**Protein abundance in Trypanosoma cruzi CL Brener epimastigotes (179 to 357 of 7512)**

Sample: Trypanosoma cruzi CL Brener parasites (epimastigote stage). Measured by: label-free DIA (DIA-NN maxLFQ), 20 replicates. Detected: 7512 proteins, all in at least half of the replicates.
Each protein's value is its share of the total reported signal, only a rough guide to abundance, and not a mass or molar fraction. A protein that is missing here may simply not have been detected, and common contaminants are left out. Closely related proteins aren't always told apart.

Symbol	Accession	Protein	Abundance (%)
Tc00.1047053508299.60	Q4D5K2	60S ribosomal protein L2, putative	0.096
Tc00.1047053509543.50	Q4CWK5	DNAK protein, putative	0.096
Tc00.1047053509683.10	Q4DLU4	Uncharacterized protein	0.096
Tc00.1047053509053.70	Q4DG13	p22 protein, putative	0.094
Tc00.1047053507649.80	Q4DHV9	Nucleolar RNA-binding protein, putative	0.094
Tc00.1047053510889.140	Q4E2N6	Alanine aminotransferase, putative	0.094
Tc00.1047053510121.20	Q4DQ27	Phosphotransferase	0.091
Tc00.1047053504431.64	Q4D714	High mobility group protein, putative	0.091
Tc00.1047053504105.140	Q4DZ98	phosphopyruvate hydratase	0.09
Tc00.1047053507669.139	Q4DRV7	Uncharacterized protein	0.09
Tc00.1047053505843.20	Q4CVH3	60S ribosomal protein L6, putative	0.088
Tc00.1047053507241.30	Q4CWA5	Arginine kinase, putative	0.088
Tc00.1047053511555.80	Q4DFS6	Ribonucleoside-diphosphate reductase small chain, putative	0.088
Tc00.1047053506577.54	Q4DR87	60S ribosomal protein L6	0.088
Tc00.1047053511465.10	Q4CPR5	Proteasome activator protein PA26, putative	0.087
Tc00.1047053510089.110	Q4DQZ8	Mitochondrial RNA binding complex 1 subunit	0.087
Tc00.1047053509239.10	Q4CKQ6	Fatty acid desaturase, putative	0.087
Tc00.1047053507099.30	Q4DSH6	Ran-binding protein 1, putative	0.087
Tc00.1047053509463.30	Q4CYP2	propanoyl-CoA C-acyltransferase	0.086
Tc00.1047053509205.120	Q4D7E5	Tyrosine-protein phosphatase domain-containing protein	0.086
Tc00.1047053508647.200	Q4DV43	Triosephosphate isomerase	0.086
Tc00.1047053506789.280	Q4DZW1	Purine nucleoside phosphorylase	0.086
Tc00.1047053506679.100	Q4E093	40S ribosomal protein S18, putative	0.085
Tc00.1047053509695.210	Q4DTP7	Carboxypeptidase	0.085
Tc00.1047053504045.60	Q4D9T0	carboxypeptidase Taq	0.083
Tc00.1047053511729.60	Q4CVX7	MORN repeat-containing protein 1	0.083
Tc00.1047053511047.40	Q4D0C0	NADH-cytochrome b5 reductase	0.082
Tc00.1047053510145.20	Q4CVE9	Cofilin/actin depolymerizing factor, putative	0.082
Tc00.1047053506529.430	Q4E5N8	Alanine aminotransferase, putative	0.081
Tc00.1047053504153.360	Q4E2P8	Succinyl-CoA:3-ketoacid-coenzyme A transferase	0.081
Tc00.1047053506195.110	Q4DXL5	Malate dehydrogenase	0.08
Tc00.1047053511903.120	Q4DU82	Transketolase	0.08
Tc00.1047053503833.40	Q4DIZ9	Small ribosomal subunit protein uS5	0.08
Tc00.1047053510257.80	Q4DBK5	Peptidase M20/M25/M40, putative	0.079
Tc00.1047053508355.330	Q4E396	ATP-dependent RNA helicase	0.078
TRS	Q9GT49	Trypanothione synthetase	0.077
Tc00.1047053511217.200	Q4DVC0	Tyrosyl or methionyl-tRNA synthetase, putative	0.077
Tc00.1047053511301.110	Q4DM82	Inosine-5'-monophosphate dehydrogenase	0.077
Tc00.1047053507837.50	Q4D4L4	40S ribosomal protein S11, putative	0.077
Tc00.1047053504425.60	Q4DFP0	NADP-dependent alcohol hydrogenase, putative	0.077
Tc00.1047053511289.30	Q4DD17	Aminopeptidase, putative	0.076
Tc00.1047053511825.80	Q4DQ44	I/6 autoantigen, putative	0.076
Tc00.1047053511903.110	Q4DU83	40S ribosomal protein S8	0.076
Tc00.1047053508299.80	Q4D9G6	threonine--tRNA ligase	0.075
Tc00.1047053507689.40	Q4CYZ5	Glutamamyl carboxypeptidase, putative	0.075
Tc00.1047053509717.20	Q4DMG9	Acetyltransferase component of pyruvate dehydrogenase complex	0.075
Tc00.1047053409117.20	Q4D6I5	40S ribosomal protein S14, putative	0.075
Tc00.1047053507555.80	Q4D5T6	Retrotransposon hot spot (RHS) protein, putative	0.075
Tc00.1047053509265.10	Q4DGT4	Retrotransposon hot spot (RHS) protein, putative	0.074
Tc00.1047053509129.10	Q4CLT3	Mitochondrial outer membrane protein porin	0.074
Tc00.1047053509429.320	Q4E0J7	Cysteine peptidase, putative	0.074
Tc00.1047053506445.110	Q4DHG0	Nucleobase transporter, putative	0.074
Tc00.1047053504153.160	Q4E2R7	carboxypeptidase Taq	0.073
Tc00.1047053508699.120	Q4DE42	Dipeptidyl-peptidase, putative	0.073
Tc00.1047053509965.394	Q4E0S1	Amastin, putative	0.072
Tc00.1047053503611.20	Q4E078	Ribosomal protein L24, putative	0.071
Tc00.1047053509917.19	Q4CRM5	Retrotransposon hot spot (RHS) protein, putative	0.071
Tc00.1047053509067.70	Q4D112	glutamate-5-semialdehyde dehydrogenase	0.071
Tc00.1047053506933.60	Q4DCA9	Mitochondrial RNA binding protein, putative	0.071
Tc00.1047053436521.9	Q4CLD0	Mevalonate kinase	0.071
Tc00.1047053511391.160	Q4DU59	Cytochrome c1, heme protein, mitochondrial, putative	0.071
Tc00.1047053508955.20	Q4CM92	BAR domain-containing protein	0.069
Tc00.1047053506931.10	Q4D2M6	Haloacid dehalogenase-like hydrolase, putative	0.069
Tc00.1047053508857.50	Q4DLM5	Nuclear migration protein nudC	0.069
Tc00.1047053510101.90	Q4E3P8	Uncharacterized protein	0.069
Tc00.1047053506975.40	Q4DGW6	Aminoacylase, putative	0.069
Tc00.1047053509979.90	Q4E2E0	60S ribosomal protein L35, putative	0.068
Tc00.1047053508357.90	Q4D6N0	CCT-beta	0.068
Tc00.1047053507305.20	Q4CQE6	non-specific serine/threonine protein kinase	0.068
Tc00.1047053511867.50	Q4DKR1	Proteasome alpha 7 subunit, putative	0.068
Tc00.1047053506563.210	Q4DQN5	Calpain-like cysteine peptidase, putative	0.068
Tc00.1047053510859.17	Q4D244	Nucleolar RNA-binding protein, putative	0.068
Tc00.1047053506357.40	Q4DY24	Elongation factor TU, putative	0.067
Tc00.1047053503925.10	Q4DAR0	Uncharacterized protein	0.067
Tc00.1047053505931.50	Q4CWE9	Histone H3, putative	0.066
Tc00.1047053508899.54	Q4DMP7	Uncharacterized protein	0.066
Tc00.1047053504181.20	Q4DTQ1	40S ribosomal protein S23, putative	0.066
Tc00.1047053509551.30	Q4DJJ9	Mitochondrial phosphate transporter, putative	0.065
Tc00.1047053506857.20	Q4D9J8	Pyrroline-5-carboxylate reductase	0.065
Tc00.1047053507031.29	Q4DSA7	Nucleosome assembly protein, putative	0.065
Tc00.1047053509999.90	Q4DKK5	Carnitine/choline acetyltransferase, putative	0.064
Tc00.1047053506985.30	Q4D144	Proteasome subunit alpha type	0.064
Tc00.1047053508971.30	Q4D7V3	Lysine--tRNA ligase	0.063
Tc00.1047053505763.10	Q4CQ53	Proton motive ATPase 1, putative	0.063
Tc00.1047053508919.140	Q4DL69	Eukaryotic translation initiation factor 3 subunit a	0.063
Tc00.1047053503769.40	Q4CXC3	Cytochrome c oxidase VII, putative	0.062
Tc00.1047053507831.70	Q4DI66	Pyruvate dehydrogenase E1 component subunit alpha	0.062
Tc00.1047053511439.40	Q4DAP5	Uncharacterized protein	0.061
Tc00.1047053508001.70	Q4DGG7	Retrotransposon hot spot (RHS) protein, putative	0.061
Tc00.1047053508153.130	Q4E679	Probable enoyl-CoA hydratase, mitochondrial	0.061
Tc00.1047053506635.130	Q4DIP8	P25-alpha	0.06
Tc00.1047053509505.10	Q4D004	protein disulfide-isomerase	0.06
Tc00.1047053510943.50	Q4DRT8	Multifunctional fusion protein	0.06
Tc00.1047053511051.70	Q4D5P1	Aminopeptidase	0.06
Tc00.1047053509733.170	Q4DWB5	Transitional endoplasmic reticulum ATPase, putative	0.06
Tc00.1047053509197.39	Q4CVF3	Cation transporter, putative	0.06
Tc00.1047053507093.229	Q4E1N4	U-rich RNA-binding protein UBP-2	0.06
GMPR	Q4DFE7	GMP reductase	0.059
Tc00.1047053510187.70	Q4E4E4	Tyrosine aminotransferase, putative	0.059
Tc00.1047053509237.130	Q4DJS7	Cytoskeleton-associated protein CAP5.5, putative	0.059
Tc00.1047053511367.60	Q4DYI6	LA RNA binding protein, putative	0.059
Tc00.1047053508577.70	Q4DPC5	PH domain-containing protein	0.059
Tc00.1047053506925.319	Q4E4L7	Isocitrate dehydrogenase [NADP]	0.058
Tc00.1047053508647.280	Q4DV36	Malic enzyme	0.058
Tc00.1047053503815.10	Q4CRU8	Alkylglycerone-phosphate synthase	0.058
Tc00.1047053507715.10	Q4DEC6	D-alanyl-glycyl endopeptidase-like protein, putative	0.058
Tc00.1047053506235.20	Q4CSK3	RESC1/2 CYTH-like domain-containing protein	0.058
Tc00.1047053509831.36	Q4D0R4	Mitochondrial RNA binding protein 1, putative	0.058
Tc00.1047053507993.390	Q4E1U3	Pyruvate kinase	0.057
Tc00.1047053511441.10	Q4CS87	Calpain cysteine peptidase, putative	0.057
Tc00.1047053506443.150	Q4DME9	Retrotransposon hot spot (RHS) protein, putative	0.057
Tc00.1047053509683.80	Q4DLT6	Adenylosuccinate synthetase 1	0.057
Tc00.1047053508269.40	Q4D6B1	Trichohyalin-plectin-homology domain-containing protein	0.057
Tc00.1047053510165.10	Q4D930	Heat shock protein DnaJ, putative	0.057
Tc00.1047053509011.60	Q4DDX0	Uncharacterized protein	0.057
Tc00.1047053508719.40	Q4D3G0	Kinetoplast DNA-associated protein, putative	0.056
Tc00.1047053457251.10	Q4CM68	3-oxo-5-alpha-steroid 4-dehydrogenase, putative	0.056
Tc00.1047053507891.47	Q4CTX0	Flagellar calcium-binding protein, putative	0.056
Tc00.1047053510571.30	Q4CYQ8	Actin, putative	0.056
Tc00.1047053510329.60	Q4E3K7	Rab GDP dissociation inhibitor	0.056
Tc00.1047053503999.50	Q4D439	Ubiquitin-conjugating enzyme-like, putative	0.056
Tc00.1047053505843.24	Q4CVH2	Succinate dehydrogenase, putative	0.055
Tc00.1047053506529.250	Q4E5Q6	Flagellum attachment zone protein 2	0.055
Tc00.1047053508153.270	Q4E663	Heat shock protein 20, putative	0.055
Tc00.1047053509671.80	Q4CU61	60S ribosomal protein L5, putative	0.055
Tc00.1047053509149.60	Q4D167	60S ribosomal protein L19, putative	0.055
Tc00.1047053506857.100	Q4D9J0	Protein RER1	0.054
Tc00.1047053506275.20	Q4D729	ATP-dependent protease subunit HslV	0.054
Tc00.1047053507091.50	Q4DGV1	aspartate carbamoyltransferase	0.054
Tc00.1047053509567.40	Q4CZU2	Nuclear transport factor 2	0.054
Tc00.1047053508209.120	Q4DFA8	10 kDa heat shock protein, putative	0.054
Tc00.1047053509695.200	Q4DTP9	T-complex protein 1 subunit delta	0.053
Tc00.1047053510687.120	Q4D9X5	H/ACA ribonucleoprotein complex subunit	0.053
Tc00.1047053506679.140	Q4E088	40S ribosomal protein S10, putative	0.053
Tc00.1047053505983.20	Q4CVR4	Nucleosome assembly protein-like protein, putative	0.053
Tc00.1047053508153.280	Q4E661	60S ribosomal protein L13	0.053
Tc00.1047053503613.20	Q4CYK5	Proteasome subunit alpha type	0.053
Tc00.1047053508535.50	Q4CYW7	Tyrosine aminotransferase	0.053
Tc00.1047053504069.80	Q4DAV6	ATP synthase F1 subunit gamma protein, putative	0.052
Tc00.1047053511383.50	Q4D8I7	Prohibitin	0.052
Tc00.1047053503899.119	Q4DEJ5	Glutathione peroxidase	0.052
Tc00.1047053507063.90	Q4E024	DNA polymerase	0.052
Tc00.1047053508231.40	Q4DW67	Glycosomal membrane protein	0.051
Tc00.1047053504119.10	Q4CSE1	Eukaryotic translation initiation factor 5, putative	0.051
Tc00.1047053507951.160	Q4DUS2	Uncharacterized protein	0.051
Tc00.1047053509213.120	Q4DGX6	Peptidase M20/M25/M40, putative	0.051
Tc00.1047053506773.44	Q4DQF8	Cytochrome b5, putative	0.05
Tc00.1047053511517.37	Q4DMU8	Reticulon-like protein	0.05
EIF6	Q4E097	Eukaryotic translation initiation factor 6	0.05
Tc00.1047053508401.20	Q4D1V4	Retrotransposon hot spot (RHS) protein, putative	0.05
Tc00.1047053509775.40	Q4DCQ3	Superoxide dismutase	0.05
Tc00.1047053510661.90	Q4DUI3	Probable eukaryotic initiation factor 4A	0.05
Tc00.1047053511281.40	Q4D9Z9	Diphosphomevalonate decarboxylase	0.05
Tc00.1047053509585.10	Q4CX46	Dynein heavy chain, putative	0.049
Tc00.1047053503625.10	Q4CRM4	Asparagine synthetase A, putative	0.049
Tc00.1047053506135.9	Q4DAZ6	Heat shock 70 kDa protein, putative	0.049
Tc00.1047053506943.50	Q4DCN9	Glyceraldehyde-3-phosphate dehydrogenase	0.049
Tc00.1047053506559.350	Q4E595	asparagine--tRNA ligase	0.049
Tc00.1047053506297.240	Q4E0P5	Pretranslocation protein, alpha subunit, putative	0.049
Tc00.1047053506883.40	Q4D568	p21 antigen protein, putative	0.049
Tc00.1047053509683.124	Q4DLT1	Thiamin pyrophosphokinase thiamin-binding domain-containing protein	0.048
Tc00.1047053509065.160	Q4DHE0	Eukaryotic translation initiation factor 3 subunit 7-like protein, putative	0.048
Tc00.1047053506629.200	Q4DQC4	acireductone dioxygenase (Fe(2+)-requiring)	0.048
Tc00.1047053506559.70	Q4E5C0	DoxX	0.048
Tc00.1047053508319.40	Q4D0U9	RNA helicase	0.048
Tc00.1047053503715.30	Q4CZR0	Small GTP-binding protein Rab1, putative	0.048
Tc00.1047053506885.350	Q4E4G8	Proteasome subunit alpha type	0.048
Tc00.1047053509461.60	Q4DBM0	Mitochondrial RNA binding protein, putative	0.048
Tc00.1047053506721.30	Q4D6J0	Calpain-like cysteine peptidase, putative	0.047
Tc00.1047053506959.30	Q4DIE1	Probable eukaryotic initiation factor 4A	0.047
Tc00.1047053508601.119	Q4DBP9	Ribose 5-phosphate isomerase, putative	0.047
Tc00.1047053504147.200	Q4DZM5	Proteasome regulatory ATPase subunit, putative	0.047
Tc00.1047053506941.280	Q4DXG9	Heat shock 70 kDa protein, mitochondrial, putative	0.046
Tc00.1047053507537.30	Q4CUZ9	cysteine--tRNA ligase	0.046
Tc00.1047053506649.80	Q4DE30	RNA-binding protein, putative	0.046
Tc00.1047053504427.250	Q4DYM1	Ubiquitin-activating enzyme E1, putative	0.046
Tc00.1047053510821.60	Q4CZG5	Ribonucleoprotein p18, mitochondrial, putative	0.046
Tc00.1047053506525.10	Q4DK32	Nuclear segregation protein	0.046
Tc00.1047053504423.10	Q4CYL6	Flagellar attachment zone protein 1 conserved domain-containing protein	0.045